**Moco containing protein(OsMCP) (Os08g0530400), Oryza sativa**

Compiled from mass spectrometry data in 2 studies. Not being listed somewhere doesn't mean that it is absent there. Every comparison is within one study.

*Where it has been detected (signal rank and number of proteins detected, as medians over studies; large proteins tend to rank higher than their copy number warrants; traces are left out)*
- leaf  no. 930 of 7700 (2 studies, 890 to 980)
- seed  no. 3000 of 6000 (1 study)

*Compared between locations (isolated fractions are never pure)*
- seed vs leaf — Oryza sativa — 4.8x lower (n=3)